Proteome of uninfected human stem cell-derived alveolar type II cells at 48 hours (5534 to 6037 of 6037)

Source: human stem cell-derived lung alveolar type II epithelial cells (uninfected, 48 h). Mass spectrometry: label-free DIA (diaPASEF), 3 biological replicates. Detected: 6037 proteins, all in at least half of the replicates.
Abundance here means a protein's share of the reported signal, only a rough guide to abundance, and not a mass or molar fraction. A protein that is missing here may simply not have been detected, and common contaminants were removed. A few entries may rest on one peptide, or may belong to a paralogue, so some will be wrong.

Symbol	Accession	Matched species	Amount (ppm)	Detected in
AKTIP	Q9H8T0	Homo sapiens	10	3/3
GAB1	Q13480	Homo sapiens	10	3/3
METTL16	Q86W50	Homo sapiens	10	3/3
SERINC3	Q13530	Homo sapiens	10	3/3
ELOVL5	Q9NYP7	Homo sapiens	10	3/3
LTBR	P36941	Homo sapiens	10	3/3
NFATC4	Q14934	Homo sapiens	10	3/3
DDX39A	O00148	Homo sapiens	10	3/3
GCC2	Q8IWJ2	Homo sapiens	10	3/3
MAP1A	P78559	Homo sapiens	10	3/3
LTBP1	Q14766	Homo sapiens	10	3/3
ZFYVE1	Q9HBF4	Homo sapiens	10	3/3
PANX1	Q96RD7	Homo sapiens	9.9	3/3
ADGRE5	P48960	Homo sapiens	9.9	3/3
CYFIP2	Q96F07	Homo sapiens	9.9	3/3
CUSTOS	Q96C57	Homo sapiens	9.9	3/3
AFAP1	Q8N556	Homo sapiens	9.8	3/3
PTPRS	Q13332	Homo sapiens	9.8	3/3
RRM1	P23921	Homo sapiens	9.8	3/3
TIMMDC1	Q9NPL8	Homo sapiens	9.8	3/3
NMT1	P30419	Homo sapiens	9.8	3/3
INPP1	P49441	Homo sapiens	9.8	3/3
CTDP1	Q9Y5B0	Homo sapiens	9.8	3/3
TMEM87B	Q96K49	Homo sapiens	9.8	3/3
NSUN5	Q96P11	Homo sapiens	9.8	3/3
MAD2L1BP	Q15013	Homo sapiens	9.8	3/3
MGAM	O43451	Homo sapiens	9.8	2/3
EMSY	Q7Z589	Homo sapiens	9.8	3/3
NBEA	Q8NFP9	Homo sapiens	9.8	3/3
PLPP1	O14494	Homo sapiens	9.8	3/3
C1orf174	Q8IYL3	Homo sapiens	9.8	3/3
TRAPPC6B	Q86SZ2	Homo sapiens	9.8	3/3
USP33	Q8TEY7	Homo sapiens	9.7	3/3
NDE1	Q9NXR1	Homo sapiens	9.7	2/3
ABCD1	P33897	Homo sapiens	9.7	3/3
MCM2	P49736	Homo sapiens	9.7	3/3
STAT5B	P51692	Homo sapiens	9.7	3/3
RECQL	P46063	Homo sapiens	9.7	3/3
SLC7A6OS	Q96CW6	Homo sapiens	9.7	3/3
PEDS1	A5PLL7	Homo sapiens	9.6	3/3
TMTC2	Q8N394	Homo sapiens	9.6	3/3
FRMD5	Q7Z6J6	Homo sapiens	9.6	3/3
ARMC8	Q8IUR7	Homo sapiens	9.6	2/3
NR3C1	P04150	Homo sapiens	9.6	3/3
STIM2	Q9P246	Homo sapiens	9.6	3/3
CAPN7	Q9Y6W3	Homo sapiens	9.6	2/3
KLF3	P57682	Homo sapiens	9.5	3/3
FHL2	Q14192	Homo sapiens	9.5	3/3
RDH10	Q8IZV5	Homo sapiens	9.5	2/3
NAA25	Q14CX7	Homo sapiens	9.5	3/3
KCTD5	Q9NXV2	Homo sapiens	9.5	3/3
CXCL2	P19875	Homo sapiens	9.5	3/3
RBP1	P09455	Homo sapiens	9.5	2/3
SSNA1	O43805	Homo sapiens	9.4	3/3
MRPL33	O75394	Homo sapiens	9.4	3/3
EOLA1/EOLA2	Q8TE69	Homo sapiens	9.4	3/3
RACGAP1	Q9H0H5	Homo sapiens	9.4	3/3
FGD3	Q5JSP0	Homo sapiens	9.4	3/3
ZNF160	Q9HCG1	Homo sapiens	9.4	2/3
MYORG	Q6NSJ0	Homo sapiens	9.4	3/3
URI1	O94763	Homo sapiens	9.4	3/3
TLE2	Q04725	Homo sapiens	9.4	3/3
CALCA	P06881	Homo sapiens	9.4	3/3
PPP1R10	Q96QC0	Homo sapiens	9.4	3/3
BEND3	Q5T5X7	Homo sapiens	9.4	3/3
B3GNT2	Q9NY97	Homo sapiens	9.3	2/3
ARID4B	Q4LE39	Homo sapiens	9.3	2/3
BICD2	Q8TD16	Homo sapiens	9.3	3/3
RMDN2	Q96LZ7	Homo sapiens	9.3	3/3
CES2	O00748	Homo sapiens	9.3	2/3
OAS3	Q9Y6K5	Homo sapiens	9.3	3/3
CDC42BPG	Q6DT37	Homo sapiens	9.3	3/3
RAB17	Q9H0T7	Homo sapiens	9.3	3/3
NQO1	P15559	Homo sapiens	9.2	3/3
RBPJ	Q06330	Homo sapiens	9.2	3/3
PWWP2B	Q6NUJ5	Homo sapiens	9.2	3/3
WASH6P	Q9NQA3	Homo sapiens	9.2	3/3
AGAP3	Q96P47	Homo sapiens	9.2	3/3
DNMT3A	Q9Y6K1	Homo sapiens	9.2	3/3
FBXO38	Q6PIJ6	Homo sapiens	9.1	3/3
PLD1	Q13393	Homo sapiens	9.1	2/3
FAM169A	Q9Y6X4	Homo sapiens	9.1	2/3
TAOK2	Q9UL54	Homo sapiens	9.1	3/3
PNMA1	Q8ND90	Homo sapiens	9.1	3/3
PSMG4	Q5JS54	Homo sapiens	9.1	3/3
UHRF1	Q96T88	Homo sapiens	9.1	3/3
AMDHD2	Q9Y303	Homo sapiens	9.1	3/3
AK4	P27144	Homo sapiens	9.1	3/3
RNF114	Q9Y508	Homo sapiens	9.1	3/3
CEP128	Q6ZU80	Homo sapiens	9.1	3/3
GRAMD2B	Q96HH9	Homo sapiens	9	3/3
GMIP	Q9P107	Homo sapiens	9	3/3
WDR13	Q9H1Z4	Homo sapiens	9	3/3
SIRT1	Q96EB6	Homo sapiens	9	3/3
SESTD1	Q86VW0	Homo sapiens	9	3/3
ISG20	Q96AZ6	Homo sapiens	9	3/3
ANAPC1	Q9H1A4	Homo sapiens	8.9	3/3
PTPRE	P23469	Homo sapiens	8.9	3/3
SLC37A1	P57057	Homo sapiens	8.9	2/3
CUL7	Q14999	Homo sapiens	8.9	2/3
ZNF280C	Q8ND82	Homo sapiens	8.9	3/3
HES1	Q14469	Homo sapiens	8.9	2/3
DENND2D	Q9H6A0	Homo sapiens	8.9	3/3
NAPB	Q9H115	Homo sapiens	8.9	3/3
SMNDC1	O75940	Homo sapiens	8.9	3/3
PLEKHG1	Q9ULL1	Homo sapiens	8.9	2/3
PEX12	O00623	Homo sapiens	8.9	3/3
MCF2L	O15068	Homo sapiens	8.8	3/3
TLK2	Q86UE8	Homo sapiens	8.8	2/3
SFT2D2	O95562	Homo sapiens	8.8	3/3
NUCKS1	Q9H1E3	Homo sapiens	8.8	3/3
MMP13	P45452	Homo sapiens	8.8	2/3
PMM1	Q92871	Homo sapiens	8.8	3/3
INIP	Q9NRY2	Homo sapiens	8.8	3/3
TSEN15	Q8WW01	Homo sapiens	8.8	2/3
SLC35C2	Q9NQQ7	Homo sapiens	8.8	3/3
MAP4K3	Q8IVH8	Homo sapiens	8.8	3/3
RNF7	Q9UBF6	Homo sapiens	8.7	3/3
RENBP	P51606	Homo sapiens	8.7	3/3
KIF1C	O43896	Homo sapiens	8.7	3/3
DYNLT3	P51808	Homo sapiens	8.7	3/3
B3GLCT	Q6Y288	Homo sapiens	8.7	2/3
SLC4A4	Q9Y6R1	Homo sapiens	8.7	3/3
TBC1D13	Q9NVG8	Homo sapiens	8.7	3/3
GATA6	Q92908	Homo sapiens	8.7	3/3
HSD17B7	P56937	Homo sapiens	8.7	3/3
SLC38A2	Q96QD8	Homo sapiens	8.7	3/3
CMTM6	Q9NX76	Homo sapiens	8.7	3/3
AMT	P48728	Homo sapiens	8.7	3/3
PPM1K	Q8N3J5	Homo sapiens	8.6	3/3
SIPA1L3	O60292	Homo sapiens	8.6	3/3
ERCC5	P28715	Homo sapiens	8.6	3/3
ADAT2	Q7Z6V5	Homo sapiens	8.6	3/3
REV3L	O60673	Homo sapiens	8.6	2/3
BLID	Q8IZY5	Homo sapiens	8.6	2/3
ETV6	P41212	Homo sapiens	8.6	3/3
TIGD2	Q4W5G0	Homo sapiens	8.6	3/3
CYB561D2	O14569	Homo sapiens	8.5	3/3
CEP43	O95684	Homo sapiens	8.5	3/3
MGRN1	O60291	Homo sapiens	8.5	3/3
OMA1	Q96E52	Homo sapiens	8.5	3/3
LRRC41	Q15345	Homo sapiens	8.5	3/3
ARHGAP12	Q8IWW6	Homo sapiens	8.5	3/3
HDAC6	Q9UBN7	Homo sapiens	8.4	3/3
NID2	Q14112	Homo sapiens	8.4	3/3
CLASP1	Q7Z460	Homo sapiens	8.4	3/3
SLC25A21	Q9BQT8	Homo sapiens	8.4	3/3
EP400	Q96L91	Homo sapiens	8.4	3/3
PIK3R2	O00459	Homo sapiens	8.4	3/3
SPATS2	Q86XZ4	Homo sapiens	8.4	3/3
SPEN	Q96T58	Homo sapiens	8.4	3/3
FSTL3	O95633	Homo sapiens	8.4	3/3
ST3GAL5	Q9UNP4	Homo sapiens	8.4	3/3
RNF14	Q9UBS8	Homo sapiens	8.4	2/3
TGM2	P21980	Homo sapiens	8.3	3/3
MID1	O15344	Homo sapiens	8.3	3/3
UBE4B	O95155	Homo sapiens	8.3	3/3
USP19	O94966	Homo sapiens	8.3	3/3
SIPA1	Q96FS4	Homo sapiens	8.3	2/3
TNIP1	Q15025	Homo sapiens	8.3	3/3
BPTF	Q12830	Homo sapiens	8.3	3/3
SEPTIN10	Q9P0V9	Homo sapiens	8.3	3/3
HPF1	A8MVJ9	Homo sapiens	8.2	3/3
INTS5	Q6P9B9	Homo sapiens	8.2	3/3
ARNT	P27540	Homo sapiens	8.2	3/3
VPS37A	Q8NEZ2	Homo sapiens	8.2	3/3
USP48	Q86UV5	Homo sapiens	8.2	2/3
POLR3D	P05423	Homo sapiens	8.2	3/3
WDR82	Q6UXN9	Homo sapiens	8.1	3/3
ABRAXAS1	Q6UWZ7	Homo sapiens	8.1	3/3
LIPE	Q05469	Homo sapiens	8.1	3/3
FAT4	Q6V0I7	Homo sapiens	8.1	3/3
HERPUD2	Q9BSE4	Homo sapiens	8.1	3/3
SS18L1	O75177	Homo sapiens	8.1	3/3
CRADD	P78560	Homo sapiens	8.1	3/3
MTERF4	Q7Z6M4	Homo sapiens	8.1	3/3
TTI1	O43156	Homo sapiens	8.1	3/3
SLC5A6	Q9Y289	Homo sapiens	8	2/3
ZC3H13	Q5T200	Homo sapiens	8	3/3
MIB1	Q86YT6	Homo sapiens	8	3/3
GABARAPL2	P60520	Homo sapiens	8	3/3
MED27	Q6P2C8	Homo sapiens	8	3/3
PARP12	Q9H0J9	Homo sapiens	8	2/3
FZD6	O60353	Homo sapiens	8	3/3
DICER1	Q9UPY3	Homo sapiens	8	3/3
ELF1	P32519	Homo sapiens	8	2/3
EMB	Q6PCB8	Homo sapiens	8	3/3
TDRD7	Q8NHU6	Homo sapiens	7.9	3/3
TVP23C/TVP23B	Q96ET8	Homo sapiens	7.9	3/3
EIF1B	O60739	Homo sapiens	7.9	3/3
ENTPD4	Q9Y227	Homo sapiens	7.9	3/3
AKAP7	O43687	Homo sapiens	7.9	2/3
DHRS3	O75911	Homo sapiens	7.9	3/3
UST	Q9Y2C2	Homo sapiens	7.9	3/3
ANO6	Q4KMQ2	Homo sapiens	7.9	3/3
TAP2	Q03519	Homo sapiens	7.8	3/3
NDUFAF6	Q330K2	Homo sapiens	7.8	3/3
SERPINB8	P50452	Homo sapiens	7.8	3/3
DPY19L1	Q2PZI1	Homo sapiens	7.8	3/3
ARHGAP21	Q5T5U3	Homo sapiens	7.8	3/3
MMP1	P03956	Homo sapiens	7.8	3/3
BRI3BP	Q8WY22	Homo sapiens	7.8	3/3
CXCL8	P10145	Homo sapiens	7.7	2/3
STEAP4	Q687X5	Homo sapiens	7.7	3/3
SLC12A7	Q9Y666	Homo sapiens	7.7	3/3
MAP4K5	Q9Y4K4	Homo sapiens	7.7	3/3
SP3	Q02447	Homo sapiens	7.7	3/3
GTF2H3	Q13889	Homo sapiens	7.7	2/3
DIP2A	Q14689	Homo sapiens	7.6	3/3
ZNF330	Q9Y3S2	Homo sapiens	7.6	3/3
FAM120B	Q96EK7	Homo sapiens	7.6	2/3
NRP1	O14786	Homo sapiens	7.6	3/3
LIPH	Q8WWY8	Homo sapiens	7.6	2/3
RTL8C/RTL8B	A6ZKI3	Homo sapiens	7.6	3/3
ORC3	Q9UBD5	Homo sapiens	7.6	3/3
TSPAN31	Q12999	Homo sapiens	7.5	3/3
SUDS3	Q9H7L9	Homo sapiens	7.5	3/3
PCDH1	Q08174	Homo sapiens	7.5	3/3
ARRDC1	Q8N5I2	Homo sapiens	7.5	3/3
PACS2	Q86VP3	Homo sapiens	7.5	3/3
ATF7	P17544	Homo sapiens	7.5	2/3
COMMD4	Q9H0A8	Homo sapiens	7.5	3/3
NCK2	O43639	Homo sapiens	7.5	3/3
BECN1	Q14457	Homo sapiens	7.5	3/3
DIPK1A	Q5T7M9	Homo sapiens	7.5	3/3
AVEN	Q9NQS1	Homo sapiens	7.4	3/3
KIAA0513	O60268	Homo sapiens	7.4	3/3
SLC46A1	Q96NT5	Homo sapiens	7.4	3/3
TPRN	Q4KMQ1	Homo sapiens	7.4	3/3
UPRT	Q96BW1	Homo sapiens	7.4	2/3
NUBP1	P53384	Homo sapiens	7.4	3/3
ATP6V0A4	Q9HBG4	Homo sapiens	7.4	3/3
WASHC3	Q9Y3C0	Homo sapiens	7.4	2/3
C2CD5	Q86YS7	Homo sapiens	7.4	3/3
TNPO3	Q9Y5L0	Homo sapiens	7.3	2/3
PEX16	Q9Y5Y5	Homo sapiens	7.3	3/3
RPAP1	Q9BWH6	Homo sapiens	7.3	2/3
PRMT9	Q6P2P2	Homo sapiens	7.3	3/3
GEMIN5	Q8TEQ6	Homo sapiens	7.3	3/3
TERF2	Q15554	Homo sapiens	7.3	3/3
INPP4A	Q96PE3	Homo sapiens	7.3	2/3
PLAUR	Q03405	Homo sapiens	7.3	3/3
PLPP3	O14495	Homo sapiens	7.3	3/3
EBI3	Q14213	Homo sapiens	7.3	2/3
HMG20B	Q9P0W2	Homo sapiens	7.3	2/3
CBL	P22681	Homo sapiens	7.2	2/3
CTIF	O43310	Homo sapiens	7.2	3/3
BAG4	O95429	Homo sapiens	7.2	2/3
GCNT2	Q8N0V5	Homo sapiens	7.2	3/3
SNCG	O76070	Homo sapiens	7.2	3/3
GSK3A	P49840	Homo sapiens	7.1	2/3
TYK2	P29597	Homo sapiens	7.1	3/3
SLC12A6	Q9UHW9	Homo sapiens	7.1	3/3
SPAG5	Q96R06	Homo sapiens	7.1	2/3
DIP2C	Q9Y2E4	Homo sapiens	7.1	3/3
PLCB1	Q9NQ66	Homo sapiens	7.1	2/3
NFRKB	Q6P4R8	Homo sapiens	7.1	2/3
HECTD1	Q9ULT8	Homo sapiens	7.1	3/3
TSC2	P49815	Homo sapiens	7.1	3/3
RELCH	Q9P260	Homo sapiens	7	3/3
NID1	P14543	Homo sapiens	6.9	3/3
SIAH1	Q8IUQ4	Homo sapiens	6.9	2/3
AHR	P35869	Homo sapiens	6.9	3/3
B4GALNT3	Q6L9W6	Homo sapiens	6.9	3/3
GTF2E1	P29083	Homo sapiens	6.9	3/3
LPIN2	Q92539	Homo sapiens	6.9	3/3
NAAA	Q02083	Homo sapiens	6.8	3/3
PCSK1	P29120	Homo sapiens	6.8	3/3
RPL22L1	Q6P5R6	Homo sapiens	6.8	3/3
ARMH3	Q5T2E6	Homo sapiens	6.8	3/3
WASF3	Q9UPY6	Homo sapiens	6.8	3/3
ASF1A	Q9Y294	Homo sapiens	6.8	3/3
PLCZ1	Q86YW0	Homo sapiens	6.8	3/3
BICDL2	A1A5D9	Homo sapiens	6.8	2/3
P3H4	Q92791	Homo sapiens	6.8	3/3
NCOA7	Q8NI08	Homo sapiens	6.8	3/3
GMEB1	Q9Y692	Homo sapiens	6.7	2/3
WDR89	Q96FK6	Homo sapiens	6.7	3/3
ATP23	Q9Y6H3	Homo sapiens	6.7	3/3
ZBTB1	Q9Y2K1	Homo sapiens	6.7	3/3
COPRS	Q9NQ92	Homo sapiens	6.7	2/3
ME3	Q16798	Homo sapiens	6.7	2/3
ACAP2	Q15057	Homo sapiens	6.7	3/3
HLA-H	P01893	Homo sapiens	6.7	3/3
SUMO3	P55854	Homo sapiens	6.6	2/3
CYBRD1	Q53TN4	Homo sapiens	6.6	3/3
ZBTB7B	O15156	Homo sapiens	6.6	3/3
ITCH	Q96J02	Homo sapiens	6.6	3/3
CRACD	Q6ZU35	Homo sapiens	6.6	3/3
SHROOM4	Q9ULL8	Homo sapiens	6.6	3/3
DSG3	P32926	Homo sapiens	6.6	3/3
LLPH	Q9BRT6	Homo sapiens	6.6	3/3
SDR16C5	Q8N3Y7	Homo sapiens	6.6	2/3
LTN1	O94822	Homo sapiens	6.6	3/3
ITPKA	P23677	Homo sapiens	6.6	2/3
TMA16	Q96EY4	Homo sapiens	6.6	2/3
ZMYM4	Q5VZL5	Homo sapiens	6.6	3/3
RMND5A	Q9H871	Homo sapiens	6.5	3/3
CASC3	O15234	Homo sapiens	6.5	2/3
TAF10	Q12962	Homo sapiens	6.4	2/3
ALKBH1	Q13686	Homo sapiens	6.4	3/3
CDH13	P55290	Homo sapiens	6.4	2/3
MTFMT	Q96DP5	Homo sapiens	6.4	2/3
LARP6	Q9BRS8	Homo sapiens	6.3	2/3
SP140L	Q9H930	Homo sapiens	6.3	2/3
PRDM5	Q9NQX1	Homo sapiens	6.3	3/3
WDR47	O94967	Homo sapiens	6.3	2/3
PPIL2	Q13356	Homo sapiens	6.3	3/3
PPP1R14C	Q8TAE6	Homo sapiens	6.3	3/3
B3GNT8	Q7Z7M8	Homo sapiens	6.3	3/3
ANKRD65	E5RJM6	Homo sapiens	6.2	2/3
PLEKHB2	Q96CS7	Homo sapiens	6.2	3/3
TRPT1	Q86TN4	Homo sapiens	6.2	2/3
PPM1H	Q9ULR3	Homo sapiens	6.2	3/3
MPP1	Q00013	Homo sapiens	6.2	2/3
ZFP14	Q9HCL3	Homo sapiens	6.2	2/3
PRKCE	Q02156	Homo sapiens	6.1	3/3
CD74	P04233	Homo sapiens	6.1	3/3
PCDHGA12/PCDHGC3/PCDHGB4/…	O60330	Homo sapiens	6.1	2/3
BRAP	Q7Z569	Homo sapiens	6.1	3/3
RELL1	Q8IUW5	Homo sapiens	6.1	3/3
TAF1	P21675	Homo sapiens	6	3/3
TMEM181	Q9P2C4	Homo sapiens	6	3/3
STARD5	Q9NSY2	Homo sapiens	6	3/3
ABHD17B	Q5VST6	Homo sapiens	6	2/3
ARL4C	P56559	Homo sapiens	6	3/3
SETDB1	Q15047	Homo sapiens	6	3/3
BTD	P43251	Homo sapiens	5.9	3/3
LRCH1	Q9Y2L9	Homo sapiens	5.9	3/3
TOX4	O94842	Homo sapiens	5.9	3/3
AP5Z1	O43299	Homo sapiens	5.8	3/3
LPAR1	Q92633	Homo sapiens	5.8	2/3
PPP3R1	P63098	Homo sapiens	5.8	3/3
H3C1	P68431	Homo sapiens	5.8	3/3
CAT	P04040	Homo sapiens	5.8	3/3
ZZEF1	O43149	Homo sapiens	5.8	3/3
ATXN7L3B	Q96GX2	Homo sapiens	5.8	3/3
IFI35	P80217	Homo sapiens	5.8	2/3
RAD54L2	Q9Y4B4	Homo sapiens	5.8	2/3
CFB	P00751	Homo sapiens	5.8	3/3
ACTR6	Q9GZN1	Homo sapiens	5.8	2/3
SAMD9L	Q8IVG5	Homo sapiens	5.7	2/3
DENND10P1/DENND10	Q6NSW5	Homo sapiens	5.7	2/3
FAS	P25445	Homo sapiens	5.7	3/3
ITGB8	P26012	Homo sapiens	5.7	2/3
BTC	P35070	Homo sapiens	5.7	3/3
TSPAN15	O95858	Homo sapiens	5.7	2/3
SCAF1	Q9H7N4	Homo sapiens	5.7	3/3
ZC3H7A	Q8IWR0	Homo sapiens	5.7	2/3
CCDC59	Q9P031	Homo sapiens	5.7	3/3
TUT7	Q5VYS8	Homo sapiens	5.7	3/3
C18orf32	Q8TCD1	Homo sapiens	5.6	3/3
SUPT3H	O75486	Homo sapiens	5.6	3/3
RASAL2	Q9UJF2	Homo sapiens	5.6	2/3
SEMA4D	Q92854	Homo sapiens	5.5	2/3
MEGF6	O75095	Homo sapiens	5.5	3/3
TECPR1	Q7Z6L1	Homo sapiens	5.5	3/3
MPV17L2	Q567V2	Homo sapiens	5.5	2/3
TPCN1	Q9ULQ1	Homo sapiens	5.5	3/3
INTS2	Q9H0H0	Homo sapiens	5.5	3/3
C1R	P00736	Homo sapiens	5.5	2/3
VIL1	P09327	Homo sapiens	5.5	2/3
HMGN5	P82970	Homo sapiens	5.5	3/3
PHF3	Q92576	Homo sapiens	5.5	2/3
LRRC8D	Q7L1W4	Homo sapiens	5.5	3/3
MBD3	O95983	Homo sapiens	5.4	2/3
ZFY/ZFX	P08048	Homo sapiens	5.4	3/3
YIPF3	Q9GZM5	Homo sapiens	5.4	2/3
ITGA9	Q13797	Homo sapiens	5.4	3/3
CHCHD10	Q8WYQ3	Homo sapiens	5.3	3/3
SOWAHC	Q53LP3	Homo sapiens	5.3	2/3
MAEA	Q7L5Y9	Homo sapiens	5.3	3/3
THAP4	Q8WY91	Homo sapiens	5.3	3/3
MSLN	Q13421	Homo sapiens	5.3	2/3
USP25	Q9UHP3	Homo sapiens	5.3	2/3
MEX3D	Q86XN8	Homo sapiens	5.3	2/3
PHF21A	Q96BD5	Homo sapiens	5.2	3/3
KDM2A	Q9Y2K7	Homo sapiens	5.2	3/3
TMC4	Q7Z404	Homo sapiens	5.2	3/3
TEP1	Q99973	Homo sapiens	5.2	2/3
DNAJC28	Q9NX36	Homo sapiens	5.2	2/3
WFDC2	Q14508	Homo sapiens	5.1	3/3
MRGBP	Q9NV56	Homo sapiens	5.1	3/3
HNF1B	P35680	Homo sapiens	5.1	2/3
MT2A	P02795	Homo sapiens	5.1	3/3
POLR3C	Q9BUI4	Homo sapiens	5.1	3/3
DNAAF5	Q86Y56	Homo sapiens	5.1	3/3
LAGE3	Q14657	Homo sapiens	5.1	2/3
RAPGEF6	Q8TEU7	Homo sapiens	5.1	2/3
RPUSD2	Q8IZ73	Homo sapiens	5.1	2/3
KDM4A	O75164	Homo sapiens	5	3/3
TNFRSF10A	O00220	Homo sapiens	5	3/3
NDEL1	Q9GZM8	Homo sapiens	5	2/3
BOK	Q9UMX3	Homo sapiens	5	2/3
NCKIPSD	Q9NZQ3	Homo sapiens	5	3/3
3a	P0DTC3	Severe acute respiratory syndrome coronavirus 2	4.9	2/3
MSRB1	Q9NZV6	Homo sapiens	4.9	2/3
BMP4	P12644	Homo sapiens	4.9	3/3
SERPINI1	Q99574	Homo sapiens	4.9	2/3
PIK3CB	P42338	Homo sapiens	4.8	3/3
ST3GAL4	Q11206	Homo sapiens	4.8	3/3
GID8	Q9NWU2	Homo sapiens	4.8	3/3
CDC23	Q9UJX2	Homo sapiens	4.7	2/3
CCPG1	Q9ULG6	Homo sapiens	4.7	3/3
INTS14	Q96SY0	Homo sapiens	4.7	2/3
GORAB	Q5T7V8	Homo sapiens	4.7	2/3
SNX24	Q9Y343	Homo sapiens	4.7	3/3
NAA80	Q93015	Homo sapiens	4.7	2/3
PAXIP1	Q6ZW49	Homo sapiens	4.7	3/3
TNFAIP3	P21580	Homo sapiens	4.6	2/3
FASTKD1	Q53R41	Homo sapiens	4.6	2/3
TECTA	O75443	Homo sapiens	4.6	2/3
WDHD1	O75717	Homo sapiens	4.6	3/3
NF1	P21359	Homo sapiens	4.6	3/3
CAMSAP2	Q08AD1	Homo sapiens	4.4	3/3
SLC4A7	Q9Y6M7	Homo sapiens	4.4	3/3
FAM89B	Q8N5H3	Homo sapiens	4.4	2/3
ADCK5	Q3MIX3	Homo sapiens	4.4	3/3
ZFAND5	O76080	Homo sapiens	4.4	3/3
TRIM5	Q9C035	Homo sapiens	4.3	2/3
CPNE8	Q86YQ8	Homo sapiens	4.3	3/3
SYK	P43405	Homo sapiens	4.3	2/3
GXYLT1	Q4G148	Homo sapiens	4.3	3/3
KIRREL1	Q96J84	Homo sapiens	4.2	3/3
CCDC88A	Q3V6T2	Homo sapiens	4.2	2/3
SP1	P08047	Homo sapiens	4.2	3/3
USP34	Q70CQ2	Homo sapiens	4.2	3/3
SUZ12	Q15022	Homo sapiens	4.2	3/3
ZNF316	A6NFI3	Homo sapiens	4.2	3/3
LOX	P28300	Homo sapiens	4.1	2/3
ARHGEF11	O15085	Homo sapiens	4.1	3/3
MMS19	Q96T76	Homo sapiens	4.1	3/3
EPC1	Q9H2F5	Homo sapiens	4	2/3
ZNF865	P0CJ78	Homo sapiens	4	3/3
GET1	O00258	Homo sapiens	4	3/3
TCP11L1	Q9NUJ3	Homo sapiens	3.9	2/3
KIF3B	O15066	Homo sapiens	3.9	2/3
WDR59	Q6PJI9	Homo sapiens	3.9	3/3
PLEKHG3	A1L390	Homo sapiens	3.9	2/3
PODXL	O00592	Homo sapiens	3.9	2/3
PBX1	P40424	Homo sapiens	3.8	3/3
TMEM201	Q5SNT2	Homo sapiens	3.8	2/3
VPS53	Q5VIR6	Homo sapiens	3.8	2/3
ZBTB16	Q05516	Homo sapiens	3.7	3/3
RHBDD1	Q8TEB9	Homo sapiens	3.7	3/3
ZMAT5	Q9UDW3	Homo sapiens	3.7	3/3
POLR3E	Q9NVU0	Homo sapiens	3.7	3/3
DENND1B	Q6P3S1	Homo sapiens	3.7	3/3
SLC25A15	Q9Y619	Homo sapiens	3.6	3/3
LRRC20	Q8TCA0	Homo sapiens	3.5	3/3
TRMT6	Q9UJA5	Homo sapiens	3.5	2/3
NEDD1	Q8NHV4	Homo sapiens	3.5	2/3
VANGL1	Q8TAA9	Homo sapiens	3.5	3/3
ADAM28	Q9UKQ2	Homo sapiens	3.5	2/3
ZBTB5	O15062	Homo sapiens	3.5	2/3
USP32	Q8NFA0	Homo sapiens	3.5	3/3
FOSL2	P15408	Homo sapiens	3.4	2/3
ESYT3	A0FGR9	Homo sapiens	3.4	2/3
DEDD2	Q8WXF8	Homo sapiens	3.3	3/3
SLC16A4	O15374	Homo sapiens	3.3	3/3
OSMR	Q99650	Homo sapiens	3.2	2/3
CACNA2D1	P54289	Homo sapiens	3.2	3/3
ERI3	O43414	Homo sapiens	3.2	2/3
MRPL20	Q9BYC9	Homo sapiens	3.2	2/3
DEFB129	Q9H1M3	Homo sapiens	3.1	3/3
ANAPC2	Q9UJX6	Homo sapiens	3.1	3/3
DMXL1	Q9Y485	Homo sapiens	3.1	2/3
SCG5	P05408	Homo sapiens	3.1	3/3
MSMO1	Q15800	Homo sapiens	3	2/3
APCDD1	Q8J025	Homo sapiens	3	2/3
LCOR	Q96JN0	Homo sapiens	3	2/3
TP53BP2	Q13625	Homo sapiens	3	3/3
TOE1	Q96GM8	Homo sapiens	2.9	2/3
OBSL1	O75147	Homo sapiens	2.9	2/3
ZMAT3	Q9HA38	Homo sapiens	2.8	3/3
KMT2C	Q8NEZ4	Homo sapiens	2.7	2/3
C22orf39	Q6P5X5	Homo sapiens	2.7	3/3
CDPF1	Q6NVV7	Homo sapiens	2.7	3/3
EHBP1	Q8NDI1	Homo sapiens	2.6	3/3
CAMSAP1	Q5T5Y3	Homo sapiens	2.5	2/3
TAF4	O00268	Homo sapiens	2.5	2/3
UPF2	Q9HAU5	Homo sapiens	2.5	2/3
SENP7	Q9BQF6	Homo sapiens	2.5	2/3
BMP2	P12643	Homo sapiens	2.5	2/3
IL36G	Q9NZH8	Homo sapiens	2.4	2/3
PANK2	Q9BZ23	Homo sapiens	2.3	3/3
C11orf52	Q96A22	Homo sapiens	2.3	2/3
TMEM14C	Q9P0S9	Homo sapiens	2.2	2/3
MED31	Q9Y3C7	Homo sapiens	2.2	3/3
PIGR	P01833	Homo sapiens	2.1	2/3
CRLF3	Q8IUI8	Homo sapiens	1.9	2/3
ARV1	Q9H2C2	Homo sapiens	1.7	2/3
SLC25A2	Q9BXI2	Homo sapiens	1.7	3/3
RTL1	A6NKG5	Homo sapiens	1.6	2/3
CNTNAP4	Q9C0A0	Homo sapiens	1.5	2/3
NOTCH2NLB/NOTCH2NLC/NOTCH2/…	P0DPK3	Homo sapiens	1.5	2/3
MT1X	P80297	Homo sapiens	1.4	2/3
IPO8	O15397	Homo sapiens	1.4	3/3
ITGA1	P56199	Homo sapiens	1.3	2/3
RBSN	Q9H1K0	Homo sapiens	1.2	2/3
SZRD1	Q7Z422	Homo sapiens	0.84	2/3
CPA4	Q9UI42	Homo sapiens	0.73	2/3
CNOT6	Q9ULM6	Homo sapiens	0.64	2/3
CPS1	P31327	Homo sapiens	0.35	2/3